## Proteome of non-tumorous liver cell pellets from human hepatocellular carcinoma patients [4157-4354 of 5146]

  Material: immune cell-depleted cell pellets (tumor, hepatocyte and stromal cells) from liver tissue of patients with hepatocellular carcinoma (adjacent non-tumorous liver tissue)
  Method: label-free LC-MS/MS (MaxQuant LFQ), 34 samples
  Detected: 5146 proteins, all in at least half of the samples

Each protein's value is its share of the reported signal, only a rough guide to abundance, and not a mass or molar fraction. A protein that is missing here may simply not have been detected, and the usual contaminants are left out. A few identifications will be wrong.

| symbol | amount (ppm) | found in |
| --- | --- | --- |
| PALMD | 3.5 | 19/34 |
| SRBD1 | 3.5 | 30/34 |
| CHMP1A | 3.5 | 29/34 |
| GBA2 | 3.5 | 25/34 |
| WWOX | 3.5 | 28/34 |
| BTF3L4 | 3.5 | 22/34 |
| PDK1 | 3.5 | 31/34 |
| EPS8 | 3.5 | 24/34 |
| MMGT1 | 3.5 | 23/34 |
| DHRS2 | 3.5 | 31/34 |
| MTFMT | 3.5 | 26/34 |
| IGHV1-18 | 3.4 | 20/34 |
| YIF1A | 3.4 | 25/34 |
| PRKAB1 | 3.4 | 25/34 |
| NDUFA3 | 3.4 | 22/34 |
| VAMP2 | 3.4 | 20/34 |
| PTPN12 | 3.4 | 32/34 |
| UBE2H | 3.4 | 27/34 |
| HELZ2 | 3.4 | 25/34 |
| DDX47 | 3.4 | 27/34 |
| PREX1 | 3.4 | 26/34 |
| CRADD | 3.4 | 23/34 |
| PREPL | 3.4 | 25/34 |
| PACS1 | 3.4 | 26/34 |
| CRLF3 | 3.4 | 28/34 |
| MTMR11 | 3.4 | 20/34 |
| NELFA | 3.4 | 28/34 |
| PSME3 | 3.4 | 26/34 |
| LSR | 3.4 | 23/34 |
| TBC1D4 | 3.4 | 20/34 |
| VIRMA | 3.4 | 29/34 |
| EDF1 | 3.4 | 21/34 |
| GNG7 | 3.4 | 31/34 |
| FBXL8 | 3.4 | 30/34 |
| CDV3 | 3.4 | 20/34 |
| TOM1L1 | 3.4 | 22/34 |
| UTP18 | 3.4 | 25/34 |
| NECAP2 | 3.4 | 24/34 |
| SLC25A40 | 3.4 | 26/34 |
| ULK3 | 3.3 | 20/34 |
| PEX5 | 3.3 | 26/34 |
| INHBC | 3.3 | 26/34 |
| RNF5 | 3.3 | 28/34 |
| PTAR1 | 3.3 | 24/34 |
| ABCD1 | 3.3 | 30/34 |
| PFDN1 | 3.3 | 24/34 |
| NFKB2 | 3.3 | 30/34 |
| DMTN | 3.3 | 27/34 |
| ZNF326 | 3.3 | 28/34 |
| CFP | 3.3 | 27/34 |
| PLXNB1 | 3.3 | 23/34 |
| RABGEF1 | 3.3 | 27/34 |
| FTO | 3.3 | 26/34 |
| RAB5A | 3.3 | 29/34 |
| CNPY4 | 3.3 | 25/34 |
| MORF4L1 | 3.3 | 18/34 |
| RING1 | 3.3 | 26/34 |
| RASIP1 | 3.3 | 24/34 |
| DDX56 | 3.3 | 27/34 |
| MCM3 | 3.3 | 29/34 |
| DHRS13 | 3.3 | 23/34 |
| OXR1 | 3.3 | 26/34 |
| PIP4P1 | 3.3 | 23/34 |
| THNSL2 | 3.3 | 19/34 |
| IK | 3.3 | 24/34 |
| NOC4L | 3.3 | 29/34 |
| MBOAT7 | 3.3 | 25/34 |
| GOLGA5 | 3.3 | 21/34 |
| SNCA | 3.3 | 26/34 |
| GPKOW | 3.3 | 29/34 |
| ARL2BP | 3.3 | 23/34 |
| INTS5 | 3.3 | 28/34 |
| MIER1 | 3.3 | 23/34 |
| PXDN | 3.3 | 26/34 |
| INPP1 | 3.3 | 22/34 |
| INTS10 | 3.3 | 24/34 |
| MRM1 | 3.2 | 25/34 |
| EXOSC9 | 3.2 | 27/34 |
| TGOLN2 | 3.2 | 27/34 |
| ARID1A | 3.2 | 26/34 |
| PAAF1 | 3.2 | 21/34 |
| KIAA0319L | 3.2 | 26/34 |
| TLN2 | 3.2 | 26/34 |
| ITPR1 | 3.2 | 24/34 |
| WDR7 | 3.2 | 21/34 |
| NAT1 | 3.2 | 22/34 |
| RABEP1 | 3.2 | 22/34 |
| UBE4B | 3.2 | 26/34 |
| PIN4 | 3.2 | 24/34 |
| PIGS | 3.2 | 24/34 |
| STX18 | 3.2 | 27/34 |
| TRAPPC5 | 3.2 | 30/34 |
| IRF3 | 3.2 | 26/34 |
| DYNLT3 | 3.2 | 23/34 |
| PLPP3 | 3.2 | 27/34 |
| AKAP12 | 3.2 | 21/34 |
| IDUA | 3.2 | 27/34 |
| PRKD2 | 3.2 | 28/34 |
| TRIM26 | 3.2 | 26/34 |
| TMEM160 | 3.2 | 28/34 |
| CHI3L1 | 3.2 | 25/34 |
| PPP4R2 | 3.2 | 26/34 |
| SPRYD7 | 3.2 | 24/34 |
| PIK3R1 | 3.2 | 22/34 |
| CRP | 3.2 | 25/34 |
| LSM12 | 3.2 | 27/34 |
| SCAF4 | 3.2 | 31/34 |
| NFXL1 | 3.2 | 29/34 |
| IPO11 | 3.2 | 27/34 |
| BTD | 3.2 | 24/34 |
| BOP1 | 3.2 | 22/34 |
| POLRMT | 3.2 | 29/34 |
| PPP3R1 | 3.2 | 23/34 |
| PIK3C2A | 3.2 | 27/34 |
| DNMT1 | 3.2 | 27/34 |
| CHMP3 | 3.2 | 31/34 |
| POLR2G | 3.2 | 27/34 |
| BYSL | 3.2 | 27/34 |
| TP53RK | 3.1 | 24/34 |
| PPP1R18 | 3.1 | 25/34 |
| NDUFC1 | 3.1 | 23/34 |
| PBRM1 | 3.1 | 24/34 |
| RASAL3 | 3.1 | 27/34 |
| AQP9 | 3.1 | 17/34 |
| ATG16L1 | 3.1 | 27/34 |
| TUBGCP3 | 3.1 | 28/34 |
| CYP7A1 | 3.1 | 25/34 |
| SLC31A1 | 3.1 | 21/34 |
| TRAPPC2B/TRAPPC2 | 3.1 | 27/34 |
| MED23 | 3.1 | 21/34 |
| MICAL2 | 3.1 | 22/34 |
| TFB1M | 3.1 | 27/34 |
| EIF4G3 | 3.1 | 29/34 |
| NOL6 | 3.1 | 25/34 |
| ATXN2L | 3.1 | 27/34 |
| RAB33B | 3.1 | 27/34 |
| IGKV3D-11/IGKV3-11 | 3.1 | 23/34 |
| SNX15 | 3.1 | 31/34 |
| IGBP1 | 3.1 | 24/34 |
| TNFAIP8L2 | 3.1 | 29/34 |
| MOSPD2 | 3.1 | 25/34 |
| FAM8A1 | 3.1 | 22/34 |
| MMRN2 | 3.1 | 24/34 |
| TMA16 | 3 | 30/34 |
| GLOD5 | 3 | 20/34 |
| PRKCH | 3 | 24/34 |
| FAM50A | 3 | 22/34 |
| GTF3C2 | 3 | 21/34 |
| CHUK | 3 | 30/34 |
| COG3 | 3 | 26/34 |
| UBR5 | 3 | 26/34 |
| TUBGCP2 | 3 | 28/34 |
| FCN2 | 3 | 28/34 |
| UBE2G1 | 3 | 23/34 |
| MME | 3 | 27/34 |
| UBE2V2 | 3 | 21/34 |
| SHFL | 3 | 32/34 |
| ANKRD13A | 3 | 30/34 |
| ANKRD44 | 3 | 33/34 |
| CTR9 | 3 | 19/34 |
| SMPD4 | 3 | 21/34 |
| SNX7 | 3 | 24/34 |
| NSUN6 | 3 | 24/34 |
| MFSD10 | 3 | 22/34 |
| DENND3 | 3 | 22/34 |
| FES | 3 | 28/34 |
| GTF3C4 | 3 | 20/34 |
| ISG20 | 3 | 28/34 |
| RBM17 | 3 | 24/34 |
| MSR1 | 3 | 26/34 |
| AGO1 | 3 | 28/34 |
| NEXN | 3 | 17/34 |
| METTL26 | 3 | 18/34 |
| SEPTIN4 | 3 | 25/34 |
| ACAP2 | 3 | 23/34 |
| CLASP2 | 3 | 30/34 |
| CHN2 | 3 | 26/34 |
| LRSAM1 | 3 | 27/34 |
| ISCA1 | 2.9 | 24/34 |
| APOBEC3C | 2.9 | 28/34 |
| CDK6 | 2.9 | 25/34 |
| ST3GAL6 | 2.9 | 25/34 |
| P2RX4 | 2.9 | 29/34 |
| SLPI | 2.9 | 25/34 |
| POFUT2 | 2.9 | 25/34 |
| PLIN5 | 2.9 | 24/34 |
| EML1 | 2.9 | 23/34 |
| ABCD4 | 2.9 | 21/34 |
| UVRAG | 2.9 | 20/34 |
| NELFCD | 2.9 | 22/34 |
| SOWAHC | 2.9 | 25/34 |
| RBFOX1 | 2.9 | 22/34 |
| HIKESHI | 2.9 | 24/34 |
| TOMM20 | 2.9 | 17/34 |
| ASPSCR1 | 2.9 | 23/34 |
| POLR2J/POLR2J3/POLR2J2 | 2.9 | 28/34 |
| DCTN5 | 2.9 | 28/34 |
| DHX36 | 2.9 | 26/34 |